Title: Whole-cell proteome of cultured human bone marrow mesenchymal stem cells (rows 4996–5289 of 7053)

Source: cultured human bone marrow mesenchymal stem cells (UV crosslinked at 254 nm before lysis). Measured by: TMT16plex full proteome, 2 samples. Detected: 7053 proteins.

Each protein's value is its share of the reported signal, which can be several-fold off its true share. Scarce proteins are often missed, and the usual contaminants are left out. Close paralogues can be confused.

rank,symbol,name,abundance (ppm),found in
4996,UBE2T,Ubiquitin-conjugating enzyme E2 T,25,2/2
4997,PIGK,GPI-anchor transamidase,25,2/2
4998,NT5C3B,7-methylguanosine phosphate-specific 5'-nucleotidase,25,2/2
4999,WDR47,WD repeat-containing protein 47,25,2/2
5000,EXOC6,Exocyst complex component 6,25,2/2
5001,LIMCH1,LIM and calponin homology domains-containing protein 1,25,2/2
5002,MOB2,MOB kinase activator 2,25,2/2
5003,PFDN5,Prefoldin subunit 5,25,2/2
5004,TRAF7,E3 ubiquitin-protein ligase TRAF7,25,2/2
5005,GPR108,Protein GPR108,25,2/2
5006,PFDN4,Prefoldin subunit 4,25,2/2
5007,GMEB1,Glucocorticoid modulatory element-binding protein 1,25,2/2
5008,DPH6,Diphthine--ammonia ligase,25,2/2
5009,FAM118B,Protein FAM118B,25,2/2
5010,HTRA2,"Serine protease HTRA2, mitochondrial",25,2/2
5011,IFT25,Intraflagellar transport protein 25 homolog,25,2/2
5012,TANGO2,Transport and Golgi organization protein 2 homolog,25,2/2
5013,DUSP11,RNA/RNP complex-1-interacting phosphatase,25,2/2
5014,LONP2,"Lon protease homolog 2, peroxisomal",25,2/2
5015,DNAJB2,DnaJ homolog subfamily B member 2,25,2/2
5016,TMEM41A,Transmembrane protein 41A,25,2/2
5017,NAA80,N-alpha-acetyltransferase 80,25,2/2
5018,GINS1,DNA replication complex GINS protein PSF1,25,2/2
5019,CDK13,Cyclin-dependent kinase 13,25,2/2
5020,SMARCD1,SWI/SNF-related matrix-associated actin-dependent regulator of chromatin subfamily D member 1,25,2/2
5021,TMEM115,Transmembrane protein 115,25,2/2
5022,SLC27A1,Long-chain fatty acid transport protein 1,25,2/2
5023,DVL3,Segment polarity protein dishevelled homolog DVL-3,25,2/2
5024,STK26,Serine/threonine-protein kinase 26,24,2/2
5025,PSMG3,Proteasome assembly chaperone 3,24,2/2
5026,TRIT1,tRNA dimethylallyltransferase,24,2/2
5027,TBX2,T-box transcription factor TBX2,24,2/2
5028,AK4,"Adenylate kinase 4, mitochondrial",24,2/2
5029,RRN3,RNA polymerase I-specific transcription initiation factor RRN3,24,2/2
5030,AP3B2,AP-3 complex subunit beta-2,24,2/2
5031,CCDC67,Deuterosome protein 1,24,2/2
5032,BCKDHB,"2-oxoisovalerate dehydrogenase subunit beta, mitochondrial",24,2/2
5033,COIL,Coilin,24,2/2
5034,TMEM97,Sigma intracellular receptor 2,24,2/2
5035,C19orf47,Uncharacterized protein C19orf47,24,2/2
5036,CRTC3,CREB-regulated transcription coactivator 3,24,2/2
5037,COPZ1,Coatomer subunit zeta-1,24,2/2
5038,BBS4,Bardet-Biedl syndrome 4 protein,24,2/2
5039,HLCS,Biotin--protein ligase,24,2/2
5040,ABCD1,ATP-binding cassette sub-family D member 1,24,2/2
5041,SEPT5,Septin-5,24,2/2
5042,STX10,Syntaxin-10,24,2/2
5043,WIPF2,WAS/WASL-interacting protein family member 2,24,2/2
5044,URI1,Unconventional prefoldin RPB5 interactor 1,24,2/2
5045,SORBS1,Sorbin and SH3 domain-containing protein 1,24,2/2
5046,ZKSCAN1,Zinc finger protein with KRAB and SCAN domains 1,24,2/2
5047,AKT3,RAC-gamma serine/threonine-protein kinase,24,2/2
5048,PAM,Peptidyl-glycine alpha-amidating monooxygenase,24,2/2
5049,SGTA,Small glutamine-rich tetratricopeptide repeat-containing protein alpha,24,2/2
5050,DIPK2A,Divergent protein kinase domain 2A,24,2/2
5051,SAMD1,Sterile alpha motif domain-containing protein 1,24,2/2
5052,ITGA10,Integrin alpha-10,24,2/2
5053,CTIF,CBP80/20-dependent translation initiation factor,24,2/2
5054,CLCN3,Chloride channel protein,24,2/2
5055,ZNF277,Zinc finger protein 277,24,1/2
5056,DHX34,Probable ATP-dependent RNA helicase DHX34,24,2/2
5057,ALDH1A3,Retinaldehyde dehydrogenase 3,24,2/2
5058,PHACTR2,Phosphatase and actin regulator,24,2/2
5059,CPSF4,Cleavage and polyadenylation specificity factor subunit 4,24,2/2
5060,CEP350,Centrosome-associated protein 350,24,2/2
5061,ASAH1,Acid ceramidase,24,2/2
5062,NISCH,Nischarin,24,2/2
5063,SYTL4,Synaptotagmin-like protein 4,24,2/2
5064,CPNE2,Copine-2,24,2/2
5065,FOXP1,Forkhead box protein P1,24,2/2
5066,GPALPP1,GPALPP motifs-containing protein 1,24,2/2
5067,DHDDS,Dehydrodolichyl diphosphate synthase complex subunit DHDDS,24,2/2
5068,FRMD8,FERM domain-containing protein 8,24,2/2
5069,SLC2A14,"Solute carrier family 2, facilitated glucose transporter member 14",24,1/2
5070,ALS2,Alsin,24,2/2
5071,hCG_2043426,"HCG2043426, isoform CRA_b",24,2/2
5072,LARP1B,La-related protein 1B,24,2/2
5073,D2HGDH,"D-2-hydroxyglutarate dehydrogenase, mitochondrial",24,2/2
5074,FAM162A,Protein FAM162A,24,2/2
5075,FKBP1A,Peptidyl-prolyl cis-trans isomerase FKBP1A,24,2/2
5076,EP300,Histone acetyltransferase p300,24,2/2
5077,GPS2,G protein pathway suppressor 2,24,2/2
5078,WDR81,WD repeat-containing protein 81,24,2/2
5079,CD274,Programmed cell death 1 ligand 1,24,2/2
5080,DHX35,Probable ATP-dependent RNA helicase DHX35,24,2/2
5081,SKA3,Spindle and kinetochore-associated protein 3,24,2/2
5082,CNPY4,Protein canopy homolog 4,24,2/2
5083,CLMP,CXADR-like membrane protein,24,2/2
5084,NFAT5,Nuclear factor of activated T-cells 5,24,2/2
5085,C1orf122,Uncharacterized protein C1orf122,23,2/2
5086,RBCK1,RanBP-type and C3HC4-type zinc finger-containing protein 1,23,2/2
5087,STK11IP,Serine/threonine-protein kinase 11-interacting protein,23,2/2
5088,CHAF1A,Chromatin assembly factor 1 subunit A,23,2/2
5089,LENG9,Leukocyte receptor cluster member 9,23,2/2
5090,SAAL1,Protein SAAL1,23,2/2
5091,TGFB1,Transforming growth factor beta-1 proprotein,23,2/2
5092,STAMBPL1,AMSH-like protease,23,2/2
5093,LZTS2,Leucine zipper putative tumor suppressor 2,23,2/2
5094,RAD23A,UV excision repair protein RAD23 homolog A,23,2/2
5095,ATF6,Cyclic AMP-dependent transcription factor ATF-6 alpha,23,2/2
5096,SYVN1,E3 ubiquitin-protein ligase synoviolin,23,2/2
5097,ARL6,ADP-ribosylation factor-like protein 6,23,2/2
5098,CSTF2,Cleavage stimulation factor subunit 2,23,2/2
5099,DENND2B,DENN domain-containing protein 2B,23,2/2
5100,EVI5,Ecotropic viral integration site 5 protein homolog,23,2/2
5101,GAS6,Growth arrest-specific protein 6,23,2/2
5102,PLCB1,Phosphoinositide phospholipase C,23,2/2
5103,RDH13,Retinol dehydrogenase 13,23,2/2
5104,BTBD9,BTB/POZ domain-containing protein 9,23,2/2
5105,RNF2,E3 ubiquitin-protein ligase RING2,23,2/2
5106,PPP2R5B,Serine/threonine-protein phosphatase 2A 56 kDa regulatory subunit beta isoform,23,2/2
5107,B3GALT6,"Beta-1,3-galactosyltransferase 6",23,2/2
5108,MPC2,Mitochondrial pyruvate carrier 2,23,2/2
5109,SIPA1,Signal-induced proliferation-associated protein 1,23,2/2
5110,CRACR2A,EF-hand calcium-binding domain-containing protein 4B,23,2/2
5111,MYO7A,Unconventional myosin-VIIa,23,2/2
5112,DOCK6,Dedicator of cytokinesis protein 6,23,2/2
5113,RHOT1,Mitochondrial Rho GTPase,23,2/2
5114,MRPL41,Large ribosomal subunit protein mL41,23,2/2
5115,TMEM68,Transmembrane protein 68,23,2/2
5116,MIF4GD,MIF4G domain-containing protein,23,2/2
5117,PRR11,Proline-rich protein 11,23,2/2
5118,KLHDC4,Kelch domain-containing protein 4,23,2/2
5119,ABL2,Tyrosine-protein kinase ABL2,23,2/2
5120,TUBA1C,Tubulin alpha-1C chain,23,2/2
5121,MPLKIP,M-phase-specific PLK1-interacting protein,23,2/2
5122,TIMM13,Mitochondrial import inner membrane translocase subunit Tim13,23,2/2
5123,LIN37,Protein lin-37 homolog,23,1/2
5124,AHDC1,Transcription factor Gibbin,23,2/2
5125,CEP83,Centrosomal protein of 83 kDa,23,1/2
5126,PRDM2,PR domain zinc finger protein 2,23,2/2
5127,ZC3H8,Zinc finger CCCH domain-containing protein 8,23,2/2
5128,POMGNT1,"Protein O-linked-mannose beta-1,2-N-acetylglucosaminyltransferase 1",23,2/2
5129,POT1,"POT1 protection of telomeres 1 homolog (S. pombe), isoform CRA_a",23,2/2
5130,SLC35A3,UDP-N-acetylglucosamine transporter,23,2/2
5131,FAM107B,Protein FAM107B,23,2/2
5132,DHRS1,Dehydrogenase/reductase SDR family member 1,23,2/2
5133,MINDY3,Ubiquitin carboxyl-terminal hydrolase MINDY-3,23,2/2
5134,CIAO2A,Cytosolic iron-sulfur assembly component 2A,23,2/2
5135,FILIP1L,Filamin A-interacting protein 1-like,23,2/2
5136,MAST4,Microtubule-associated serine/threonine-protein kinase 4,23,2/2
5137,MIEF1,Mitochondrial dynamics protein MID51,23,2/2
5138,ZBTB7A,Zinc finger and BTB domain-containing protein 7A,23,2/2
5139,POGK,Pogo transposable element with KRAB domain,23,2/2
5140,ZC3HAV1L,Zinc finger CCCH-type antiviral protein 1-like,23,2/2
5141,TTC21B,Tetratricopeptide repeat protein 21B,23,2/2
5142,ERCC5,DNA repair protein-complementing XP-G cells,23,2/2
5143,SNUPN,Snurportin-1,23,2/2
5144,RUNX1,Runt-related transcription factor 1,23,2/2
5145,DIP2C,Disco-interacting protein 2 homolog C,23,2/2
5146,SUOX,"Sulfite oxidase, mitochondrial",23,2/2
5147,RAP2B,Ras-related protein Rap-2b,23,2/2
5148,BIN3,Bridging integrator 3,23,2/2
5149,RYBP,RING1 and YY1-binding protein,23,2/2
5150,DHRSX,Polyprenol dehydrogenase,23,2/2
5151,RAB30,Ras-related protein Rab-30,23,2/2
5152,IFI35,Interferon-induced 35 kDa protein,23,2/2
5153,UBIAD1,UbiA prenyltransferase domain-containing protein 1,23,2/2
5154,SREK1,Splicing regulatory glutamine/lysine-rich protein 1,23,2/2
5155,FLCN,Folliculin,23,2/2
5156,TYW3,tRNA wybutosine-synthesizing protein 3 homolog,23,2/2
5157,PHYH,"Phytanoyl-CoA dioxygenase, peroxisomal",23,2/2
5158,CNOT11,CCR4-NOT transcription complex subunit 11,23,2/2
5159,POLR1G,DNA-directed RNA polymerase I subunit RPA34,23,2/2
5160,BAG4,BAG family molecular chaperone regulator 4,23,2/2
5161,ZHX1,Zinc fingers and homeoboxes protein 1,23,2/2
5162,ALAS1,"5-aminolevulinate synthase, non-specific, mitochondrial",23,2/2
5163,CCNDBP1,Cyclin-D1-binding protein 1,23,2/2
5164,MMGT1,ER membrane protein complex subunit 5,23,2/2
5165,BNC2,Zinc finger protein basonuclin-2,23,2/2
5166,RTN4IP1,"NAD(P)H oxidoreductase RTN4IP1, mitochondrial",22,2/2
5167,RAB11FIP1,Rab11 family-interacting protein 1,22,2/2
5168,TMEM223,Transmembrane protein 223,22,2/2
5169,IFIT1,Antiviral innate immune response effector IFIT1,22,2/2
5170,BAG1,BAG family molecular chaperone regulator 1,22,2/2
5171,ANGPTL4,Angiopoietin-related protein 4,22,2/2
5172,FAM83D,Chromosome 20 open reading frame 129,22,2/2
5173,SCRN3,Secernin-3,22,2/2
5174,CLSPN,Claspin,22,2/2
5175,METTL1,tRNA (guanine-N(7)-)-methyltransferase,22,2/2
5176,FAM136A,Protein FAM136A,22,2/2
5177,FAM234A,Protein FAM234A,22,2/2
5178,MSMO1,Methylsterol monooxygenase 1,22,2/2
5179,GRAMD1A,GRAM domain-containing protein 1A,22,2/2
5180,H2AZ1,Histone H2A.Z,22,2/2
5181,WDR37,WD repeat-containing protein 37,22,2/2
5182,KRIT1,Krev interaction trapped protein 1,22,2/2
5183,SATB2,DNA-binding protein SATB2,22,2/2
5184,MCAT,"Malonyl-CoA-acyl carrier protein transacylase, mitochondrial",22,2/2
5185,TAF9B,Transcription initiation factor TFIID subunit 9B,22,2/2
5186,AURKA,Aurora kinase A,22,2/2
5187,NOM1,Nucleolar MIF4G domain-containing protein 1,22,2/2
5188,SIDT2,SID1 transmembrane family member 2,22,2/2
5189,NFU1,"NFU1 iron-sulfur cluster scaffold homolog, mitochondrial",22,2/2
5190,TTC39C,Tetratricopeptide repeat protein 39C,22,2/2
5191,KIAA0513,Uncharacterized protein KIAA0513,22,2/2
5192,CDR2L,Cerebellar degeneration-related protein 2-like,22,2/2
5193,RNF123,E3 ubiquitin-protein ligase RNF123,22,2/2
5194,ZNF280C,Zinc finger protein 280C,22,2/2
5195,ZDHHC7,Palmitoyltransferase ZDHHC7,22,2/2
5196,ZNF806,Zinc finger protein 806,22,2/2
5197,DOCK2,Dedicator of cytokinesis protein 2,22,2/2
5198,ZMYM3,Zinc finger MYM-type protein 3,22,2/2
5199,CRTC1,CREB-regulated transcription coactivator 1,22,2/2
5200,ZNF609,Zinc finger protein 609,22,2/2
5201,DOCK11,Dedicator of cytokinesis protein 11,22,2/2
5202,SGPP1,Sphingosine-1-phosphate phosphatase 1,22,2/2
5203,HAS2,Hyaluronan synthase 2,22,1/2
5204,HDDC2,5'-deoxynucleotidase HDDC2,22,2/2
5205,FBXO28,F-box only protein 28,22,2/2
5206,TEX30,Testis-expressed protein 30,22,2/2
5207,DHTKD1,2-oxoadipate dehydrogenase complex component E1,22,2/2
5208,TPD52L1,Tumor protein D53,22,2/2
5209,KIF22,Kinesin-like protein,22,2/2
5210,BUB1,Mitotic checkpoint serine/threonine-protein kinase BUB1,22,2/2
5211,ELP4,Elongator complex protein 4,22,2/2
5212,MED20,Mediator of RNA polymerase II transcription subunit 20,22,2/2
5213,FAM213B,Prostamide/prostaglandin F synthase,22,2/2
5214,ACTR5,Actin-related protein 5,22,2/2
5215,RUNX2,Runt-related transcription factor 2,22,2/2
5216,RSPRY1,RING finger and SPRY domain-containing protein 1,22,2/2
5217,TRMU,Mitochondrial tRNA-specific 2-thiouridylase 1,22,2/2
5218,UBE2F,NEDD8-conjugating enzyme UBE2F,22,2/2
5219,GTF2H3,General transcription factor IIH subunit 3,22,2/2
5220,DMXL2,DmX-like protein 2,22,2/2
5221,CEP192,Centrosomal protein of 192 kDa,22,2/2
5222,DDX11,ATP-dependent DNA helicase DDX11,22,2/2
5223,MAST2,Microtubule-associated serine/threonine-protein kinase 2,22,2/2
5224,MTHFSD,Methenyltetrahydrofolate synthase domain-containing protein,22,2/2
5225,SUZ12,Polycomb protein SUZ12,22,2/2
5226,RNASEH1,Ribonuclease H1,22,2/2
5227,PHACTR4,Phosphatase and actin regulator 4,22,2/2
5228,DXO,Decapping and exoribonuclease protein,22,2/2
5229,ATP5MK,"ATP synthase F(0) complex subunit k, mitochondrial",22,2/2
5230,TNFAIP2,Tumor necrosis factor alpha-induced protein 2,22,2/2
5231,TRAPPC10,Trafficking protein particle complex subunit 10,22,2/2
5232,PTPRS,Receptor-type tyrosine-protein phosphatase S,22,2/2
5233,KCTD15,BTB/POZ domain-containing protein KCTD15,22,2/2
5234,CARNMT1,Carnosine N-methyltransferase,22,2/2
5235,ZNF512B,Zinc finger protein 512B,22,2/2
5236,INPP5A,"Type I inositol 1,4,5-trisphosphate 5-phosphatase",22,2/2
5237,ITGA7,Integrin alpha-7,22,2/2
5238,LPGAT1,Acyl-CoA:lysophosphatidylglycerol acyltransferase 1,21,2/2
5239,GHDC,GH3 domain-containing protein,21,2/2
5240,PDZD8,PDZ domain-containing protein 8,21,2/2
5241,INPP5K,Inositol polyphosphate 5-phosphatase K,21,2/2
5242,SLC35A4,SLC35A4 upstream open reading frame protein,21,2/2
5243,ATAD3B,ATPase family AAA domain-containing protein 3B,21,2/2
5244,BAD,Bcl2-associated agonist of cell death,21,2/2
5245,NUMB,Protein numb homolog,21,2/2
5246,CSNK1E,Casein kinase I isoform epsilon,21,2/2
5247,WASF1,Actin-binding protein WASF1,21,2/2
5248,MOCS2,Molybdopterin synthase catalytic subunit,21,2/2
5249,MAD2L2,Mitotic spindle assembly checkpoint protein MAD2B,21,2/2
5250,RNF14,E3 ubiquitin-protein ligase RNF14,21,2/2
5251,MACIR,Macrophage immunometabolism regulator,21,2/2
5252,SLC44A2,Choline transporter-like protein 2,21,2/2
5253,SMG5,Nonsense-mediated mRNA decay factor SMG5,21,2/2
5254,AHCYL2,Adenosylhomocysteinase 3,21,2/2
5255,YJU2,Splicing factor YJU2,21,2/2
5256,SNX25,Sorting nexin-25,21,1/2
5257,BTBD2,BTB/POZ domain-containing protein 2,21,2/2
5258,CDK5RAP1,Mitochondrial tRNA methylthiotransferase CDK5RAP1,21,2/2
5259,NRDE2,Nuclear exosome regulator NRDE2,21,2/2
5260,ZBTB8OS,Protein archease,21,2/2
5261,MAP4K2,Mitogen-activated protein kinase kinase kinase kinase,21,2/2
5262,TBP,TATA-box-binding protein,21,2/2
5263,ATP5ME,"ATP synthase F(0) complex subunit e, mitochondrial",21,2/2
5264,GRN,Progranulin,21,2/2
5265,PTDSS2,Phosphatidylserine synthase 2,21,2/2
5266,POLG2,DNA polymerase subunit gamma-2,21,2/2
5267,FSAF1,40S small subunit processome assembly factor 1,21,1/2
5268,PPP3CB,Serine/threonine-protein phosphatase 2B catalytic subunit beta isoform,21,2/2
5269,TRAFD1,TRAF-type zinc finger domain-containing protein 1,21,2/2
5270,MSANTD2,Myb/SANT-like DNA-binding domain-containing protein 2,21,2/2
5271,SLC25A40,Mitochondrial glutathione transporter SLC25A40,21,2/2
5272,TBCK,TBC domain-containing protein kinase-like protein,21,2/2
5273,JAG1,Protein jagged-1,21,2/2
5274,MOCOS,Molybdenum cofactor sulfurase,21,2/2
5275,DNASE1L1,Deoxyribonuclease-1-like 1,21,2/2
5276,CNOT6L,CCR4-NOT transcription complex subunit 6-like,21,2/2
5277,PMM1,Phosphomannomutase 1,21,2/2
5278,UBE2G1,Ubiquitin-conjugating enzyme E2 G1,21,2/2
5279,ARHGAP11A,Rho GTPase-activating protein 11A,21,2/2
5280,SCLT1,Sodium channel and clathrin linker 1,21,2/2
5281,PIP4P1,"Type 1 phosphatidylinositol 4,5-bisphosphate 4-phosphatase",21,2/2
5282,UBQLN2,Ubiquilin-2,21,2/2
5283,ELL,RNA polymerase II elongation factor ELL,21,2/2
5284,ITPA,Inosine triphosphate pyrophosphatase,21,2/2
5285,EXT2,Exostosin-2,21,2/2
5286,TXNDC12,Thioredoxin domain-containing protein 12,21,2/2
5287,FRMD4A,FERM domain-containing protein 4A,21,2/2
5288,ZNF384,Zinc finger protein 384,21,2/2
5289,DDAH2,Putative hydrolase DDAH2,21,2/2